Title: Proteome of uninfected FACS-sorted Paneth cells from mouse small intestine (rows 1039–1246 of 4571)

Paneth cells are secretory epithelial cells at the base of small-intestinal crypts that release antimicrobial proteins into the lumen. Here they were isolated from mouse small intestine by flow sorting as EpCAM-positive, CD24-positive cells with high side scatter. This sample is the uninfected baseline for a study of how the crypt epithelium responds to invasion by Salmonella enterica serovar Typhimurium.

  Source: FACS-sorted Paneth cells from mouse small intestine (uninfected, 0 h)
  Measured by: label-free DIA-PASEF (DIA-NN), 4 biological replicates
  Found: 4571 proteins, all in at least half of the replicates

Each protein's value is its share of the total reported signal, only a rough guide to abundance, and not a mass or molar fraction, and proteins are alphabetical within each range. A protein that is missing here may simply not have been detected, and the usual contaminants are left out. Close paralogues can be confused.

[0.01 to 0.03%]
Acads (Short-chain specific acyl-CoA dehydrogenase, mitochondrial) [Q07417]; Adsl (Adenylosuccinate lyase) [P54822]; Ago2 (Protein argonaute-2) [Q8CJG0]; Ahsa1 (Activator of 90 kDa heat shock protein ATPase homolog 1) [Q8BK64]; Ap1g1 (AP-1 complex subunit gamma-1) [P22892]; Ap1m2 (AP-1 complex subunit mu-2) [Q9WVP1]; Ap3b1 (AP-3 complex subunit beta-1) [Q9Z1T1]; Ap3s1 (AP-3 complex subunit sigma-1) [Q9DCR2]; Arl6ip5 (PRA1 family protein 3) [Q8R5J9]; Arpin (Arpin) [Q9D0A3]; B4galnt2 (Beta-1,4 N-acetylgalactosaminyltransferase 2) [Q09199].
Bet1 (BET1 homolog) [O35623]; Bola2 (BolA-like protein 2) [Q8BGS2]; Bsg (Basigin) [P18572]; Ca8 (Carbonic anhydrase-related protein) [P28651]; Cad (Multifunctional protein CAD) [B2RQC6]; Capns1 (Calpain small subunit 1) [O88456]; Cars1 (Cysteine--tRNA ligase, cytoplasmic) [Q9ER72]; Cbx1 (Chromobox protein homolog 1) [P83917]; Celf1 (CUGBP Elav-like family member 1) [P28659]; Chmp1b2 (Charged multivesicular body protein 1B2) [Q9CQD4]; Clint1 (Clathrin interactor 1) [Q99KN9].
Cops6 (COP9 signalosome complex subunit 6) [O88545]; Copz2 (Coatomer subunit zeta-2) [Q9JHH9]; Cox17 (Cytochrome c oxidase copper chaperone) [P56394]; Ctbp2 (C-terminal-binding protein 2) [P56546]; Cttn (Src substrate cortactin) [Q60598]; Cyp20a1 (Cytochrome P450 20A1) [Q8BKE6]; Dap (Death-associated protein 1) [Q91XC8]; Dbnl (Drebrin-like protein) [Q62418]; Dcakd (Dephospho-CoA kinase domain-containing protein) [Q8BHC4]; Dctn2 (Dynactin subunit 2) [Q99KJ8]; Ddb1 (DNA damage-binding protein 1) [Q3U1J4].
Ddt (D-dopachrome decarboxylase) [O35215]; Ddx6 (Probable ATP-dependent RNA helicase DDX6) [P54823]; Decr1 (2,4-dienoyl-CoA reductase [(3E)-enoyl-CoA-producing], mitochondrial) [Q9CQ62]; Derl1 (Derlin-1) [Q99J56]; Dnpep (Aspartyl aminopeptidase) [Q9Z2W0]; Dpm3 (Dolichol-phosphate mannosyltransferase subunit 3) [Q9D1Q4]; Drg1 (Developmentally-regulated GTP-binding protein 1) [P32233]; Ebp (3-beta-hydroxysteroid-Delta(8),Delta(7)-isomerase) [P70245]; Edf1 (Endothelial differentiation-related factor 1) [Q9JMG1]; Eif2b4 (Translation initiation factor eIF2B subunit delta) [Q61749]; Eif2b5 (Translation initiation factor eIF2B subunit epsilon) [Q8CHW4].
Faf2 (FAS-associated factor 2) [Q3TDN2]; Galk2 (N-acetylgalactosamine kinase) [Q68FH4]; Gart (Trifunctional purine biosynthetic protein adenosine-3) [Q64737]; Glrx3 (Glutaredoxin-3) [Q9CQM9]; Gnpnat1 (Glucosamine 6-phosphate N-acetyltransferase) [Q9JK38]; Golga4 (Golgin subfamily A member 4) [Q91VW5]; Golph3l (Golgi phosphoprotein 3-like) [Q8R088]; Gosr1 (Golgi SNAP receptor complex member 1) [O88630]; Hmgcs1 (Hydroxymethylglutaryl-CoA synthase, cytoplasmic) [Q8JZK9]; Hnrnph2 (Heterogeneous nuclear ribonucleoprotein H2) [P70333]; Hnrnpll (Heterogeneous nuclear ribonucleoprotein L-like) [Q921F4].
Hsd17b10 (3-hydroxyacyl-CoA dehydrogenase type-2) [O08756]; Iah1 (Isoamyl acetate-hydrolyzing esterase 1 homolog) [Q9DB29]; Idh3g (Isocitrate dehydrogenase [NAD] subunit gamma 1, mitochondrial) [P70404]; Ipo7 (Importin-7) [Q9EPL8]; Ivd (Isovaleryl-CoA dehydrogenase, mitochondrial) [Q9JHI5]; Jup (Junction plakoglobin) [Q02257]; Klc2 (Kinesin light chain 2) [O88448]; Krt20 (Keratin, type I cytoskeletal 20) [Q9D312]; Lamp1 (Lysosome-associated membrane glycoprotein 1) [P11438]; Lrba (Lipopolysaccharide-responsive and beige-like anchor protein) [Q9ESE1]; Map2k2 (Dual specificity mitogen-activated protein kinase kinase 2) [Q63932].
Map7 (Ensconsin) [O88735]; Matr3 (Matrin-3) [Q8K310]; Mgst1 (Microsomal glutathione S-transferase 1) [Q91VS7]; Mlph (Melanophilin) [Q91V27]; Mrpl12 (Large ribosomal subunit protein bL12m) [Q9DB15]; Mthfd2 (Bifunctional methylenetetrahydrofolate dehydrogenase/cyclohydrolase, mitochondrial) [P18155]; Nampt (Nicotinamide phosphoribosyltransferase) [Q99KQ4]; Ndufa10 (NADH dehydrogenase [ubiquinone] 1 alpha subcomplex subunit 10, mitochondrial) [Q99LC3]; Ndufa9 (NADH dehydrogenase [ubiquinone] 1 alpha subcomplex subunit 9, mitochondrial) [Q9DC69]; Ndufb5 (NADH dehydrogenase [ubiquinone] 1 beta subcomplex subunit 5, mitochondrial) [Q9CQH3]; Ndufb8 (NADH dehydrogenase [ubiquinone] 1 beta subcomplex subunit 8, mitochondrial) [Q9D6J5].
Ndufc2 (NADH dehydrogenase [ubiquinone] 1 subunit C2) [Q9CQ54]; Nt5c3a (Cytosolic 5'-nucleotidase 3A) [Q9D020]; Olfm4 (Olfactomedin-4) [Q3UZZ4]; Os9 (Protein OS-9) [Q8K2C7]; Otc (Ornithine transcarbamylase, mitochondrial) [P11725]; Pafah1b1 (Platelet-activating factor acetylhydrolase IB subunit beta) [P63005]; Pafah1b3 (Platelet-activating factor acetylhydrolase IB subunit alpha1) [Q61205]; Papss1 (Bifunctional 3'-phosphoadenosine 5'-phosphosulfate synthase 1) [Q60967]; Pbld2 (Phenazine biosynthesis-like domain-containing protein 2) [Q9CXN7]; Pcca (Propionyl-CoA carboxylase alpha chain, mitochondrial) [Q91ZA3]; Pck2 (Phosphoenolpyruvate carboxykinase [GTP], mitochondrial) [Q8BH04].
Pdcd5 (Programmed cell death protein 5) [P56812]; Pgm1 (Phosphoglucomutase-1) [Q9D0F9]; Pgp (Glycerol-3-phosphate phosphatase) [Q8CHP8]; Pmpca (Mitochondrial-processing peptidase subunit alpha) [Q9DC61]; Ppp1ca (Serine/threonine-protein phosphatase PP1-alpha catalytic subunit) [P62137]; Ppp3ca (Protein phosphatase 3 catalytic subunit alpha) [P63328]; Prorsd1 (Prolyl-tRNA synthetase associated domain-containing protein 1) [Q9D820]; Prpf8 (Pre-mRNA-processing-splicing factor 8) [Q99PV0]; Psma6 (Proteasome subunit alpha type-6) [Q9QUM9]; Psmb2 (Proteasome subunit beta type-2) [Q9R1P3]; Psmb6 (Proteasome subunit beta type-6) [Q60692].
Psmc4 (26S proteasome regulatory subunit 6B) [P54775]; Psmd13 (26S proteasome non-ATPase regulatory subunit 13) [Q9WVJ2]; Psmd4 (26S proteasome non-ATPase regulatory subunit 4) [O35226]; Psmd6 (26S proteasome non-ATPase regulatory subunit 6) [Q99JI4]; Psmd7 (26S proteasome non-ATPase regulatory subunit 7) [P26516]; Pspc1 (Paraspeckle component 1) [Q8R326]; Ptgr2 (Prostaglandin reductase 2) [Q8VDQ1]; Pura (Transcriptional activator protein Pur-alpha) [P42669]; Ralb (Ras-related protein Ral-B) [Q9JIW9]; Raly (RNA-binding protein Raly) [Q64012]; Rbbp7 (Histone-binding protein RBBP7) [Q60973].
Rsl1d1 (Ribosomal L1 domain-containing protein 1) [Q8BVY0]; RTRAF (RNA transcription, translation and transport factor protein) [Q9CQE8]; Sdhd (Succinate dehydrogenase [ubiquinone] cytochrome b small subunit, mitochondrial) [Q9CXV1]; Selenbp1 (Methanethiol oxidase) [P17563]; Sf1 (Splicing factor 1) [Q64213]; Sfn (14-3-3 protein sigma) [O70456]; Shmt1 (Serine hydroxymethyltransferase, cytosolic) [P50431]; Shmt2 (Serine hydroxymethyltransferase, mitochondrial) [Q9CZN7]; Skic8 (Superkiller complex protein 8) [Q9ERF3]; Smarca5 (SWI/SNF-related matrix-associated actin-dependent regulator of chromatin subfamily A member 5) [Q91ZW3]; Snrpa1 (U2 small nuclear ribonucleoprotein A') [P57784].
Sptan1 (Spectrin alpha chain, non-erythrocytic 1) [P16546]; Sqor (Sulfide:quinone oxidoreductase, mitochondrial) [Q9R112]; Sra1 (Steroid receptor RNA activator 1) [Q80VJ2]; Srrm2 (Serine/arginine repetitive matrix protein 2) [Q8BTI8]; Srrt (Serrate RNA effector molecule homolog) [Q99MR6]; Strap (Serine-threonine kinase receptor-associated protein) [Q9Z1Z2]; Sult1d1 (Sulfotransferase 1 family member D1) [Q3UZZ6]; Sumo3 (Small ubiquitin-related modifier 3) [Q9Z172]; Tcea1 (Transcription elongation factor A protein 1) [P10711]; Tmco1 (Calcium load-activated calcium channel) [Q921L3]; Top1 (DNA topoisomerase 1) [Q04750].
Tpr (Nucleoprotein TPR) [F6ZDS4]; Trim25 (E3 ubiquitin/ISG15 ligase TRIM25) [Q61510]; Ttc39a (Tetratricopeptide repeat protein 39A) [A2ACP1]; Ube2d3 (Ubiquitin-conjugating enzyme E2 D3) [P61079]; Ube2m (NEDD8-conjugating enzyme Ubc12) [P61082]; Ubfd1 (Ubiquitin domain-containing protein UBFD1) [Q78JW9]; Uchl3 (Ubiquitin carboxyl-terminal hydrolase isozyme L3) [Q9JKB1]; Upf1 (Regulator of nonsense transcripts 1) [Q9EPU0]; Uqcrb (Cytochrome b-c1 complex subunit 7) [Q9D855]; Uqcrq (Cytochrome b-c1 complex subunit 8) [Q9CQ69]; Usp14 (Ubiquitin carboxyl-terminal hydrolase 14) [Q9JMA1].
Vapb (Vesicle-associated membrane protein-associated protein B) [Q9QY76]; Vps29 (Vacuolar protein sorting-associated protein 29) [Q9QZ88]; Vps35 (Vacuolar protein sorting-associated protein 35) [Q9EQH3].

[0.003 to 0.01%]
Acaa1a (3-ketoacyl-CoA thiolase A, peroxisomal) [Q921H8]; Aldh1l1 (Cytosolic 10-formyltetrahydrofolate dehydrogenase) [Q8R0Y6]; Ampd2 (AMP deaminase 2) [Q9DBT5]; Asah1 (Acid ceramidase) [Q9WV54]; Cgref1 (Cell growth regulator with EF hand domain protein 1) [Q8R1U2]; Ckb (Creatine kinase B-type) [Q04447]; Clic4 (Chloride intracellular channel protein 4) [Q9QYB1]; Comt (Catechol O-methyltransferase) [O88587]; Cops4 (COP9 signalosome complex subunit 4) [O88544]; Cse1l (Exportin-2) [Q9ERK4]; Dbt (Lipoamide acyltransferase component of branched-chain alpha-keto acid dehydrogenase complex, mitochondrial) [P53395]; Ddx19a (ATP-dependent RNA helicase DDX19A) [Q61655]; Denr (Density-regulated protein) [Q9CQJ6]; Dnajc10 (DnaJ homolog subfamily C member 10) [Q9DC23]; Eif1ax (Eukaryotic translation initiation factor 1A, X-chromosomal) [Q8BMJ3]; Epb41l3 (Band 4.1-like protein 3) [Q9WV92]; Fam114a1 (Protein Noxp20) [Q9D281]; Flnb (Filamin-B) [Q80X90]; Galm (Galactose mutarotase) [Q8K157]; Gcn1 (Stalled ribosome sensor GCN1) [E9PVA8]; Gnai3 (Guanine nucleotide-binding protein G(i) subunit alpha-3) [Q9DC51]; Golga5 (Golgin subfamily A member 5) [Q9QYE6]; Hacd3 (Very-long-chain (3R)-3-hydroxyacyl-CoA dehydratase 3) [Q8K2C9]; Hmgb3 (High mobility group protein B3) [O54879]; Hnrnpul1 (Heterogeneous nuclear ribonucleoprotein U-like protein 1) [Q8VDM6]; Hpcal1 (Hippocalcin-like protein 1) [P62748].
Klc1 (Kinesin light chain 1) [O88447]; Ndufb11 (NADH dehydrogenase [ubiquinone] 1 beta subcomplex subunit 11, mitochondrial) [O09111]; Ndufs8 (NADH dehydrogenase [ubiquinone] iron-sulfur protein 8, mitochondrial) [Q8K3J1]; Niban2 (Protein Niban 2) [Q8R1F1]; Oxct1 (Succinyl-CoA:3-ketoacid coenzyme A transferase 1, mitochondrial) [Q9D0K2]; Pcmt1 (Protein-L-isoaspartate(D-aspartate) O-methyltransferase) [P23506]; Pcyox1l (Prenylcysteine oxidase 1-like) [Q8C7K6]; Pelo (Protein pelota homolog) [Q80X73]; Pkp2 (Plakophilin-2) [Q9CQ73]; Polr1b (DNA-directed RNA polymerase I subunit RPA2) [P70700]; Ppif (Peptidyl-prolyl cis-trans isomerase F, mitochondrial) [Q99KR7]; Ppm1a (Protein phosphatase 1A) [P49443]; Ppp1r1b (Protein phosphatase 1 regulatory subunit 1B) [Q60829]; Prkaca (cAMP-dependent protein kinase catalytic subunit alpha) [P05132]; Prkca (Protein kinase C alpha type) [P20444]; Psmb1 (Proteasome subunit beta type-1) [O09061]; Rae1 (mRNA export factor) [Q8C570]; Rcc1 (Regulator of chromosome condensation) [Q8VE37]; Rmdn3 (Regulator of microtubule dynamics protein 3) [Q3UJU9]; Rprd1b (Regulation of nuclear pre-mRNA domain-containing protein 1B) [Q9CSU0]; Ruvbl1 (RuvB-like 1) [P60122]; Safb2 (Scaffold attachment factor B2) [Q80YR5]; Sec14l2 (SEC14-like protein 2) [Q99J08]; Sec16a (Protein transport protein Sec16A) [E9QAT4]; Sec23a (Protein transport protein Sec23A) [Q01405]; Sepsecs (O-phosphoseryl-tRNA(Sec) selenium transferase) [Q6P6M7].
Sf3b1 (Splicing factor 3B subunit 1) [Q99NB9]; Snrpd3 (Small nuclear ribonucleoprotein Sm D3) [P62320]; Spink4 (Serine protease inhibitor Kazal-type 4) [O35679]; Sucla2 (Succinate--CoA ligase [ADP-forming] subunit beta, mitochondrial) [Q9Z2I9]; Supt16h (FACT complex subunit SPT16) [Q920B9]; Tbl2 (Transducin beta-like protein 2) [Q9R099]; Tmem33 (Transmembrane protein 33) [Q9CR67]; Tubb2a (Tubulin beta-2A chain) [Q7TMM9]; Usp9x (Ubiquitin carboxyl-terminal hydrolase 9X) [P70398]; Vcl (Vinculin) [Q64727].